Phosphoenolpyruvate carboxykinase1 (ZEAMMB73_Zm00001d028471) in Zea mays [A0A1D6JWH4]

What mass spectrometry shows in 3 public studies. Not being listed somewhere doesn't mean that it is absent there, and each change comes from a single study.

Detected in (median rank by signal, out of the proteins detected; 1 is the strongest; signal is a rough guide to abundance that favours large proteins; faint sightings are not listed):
* leaf (Zea mays with Bipolaris maydis): no. 230 of 680 (1 study)
* leaf: no. 480 of 1700 (1 study)
* root: no. 1500 of 2200 (1 study)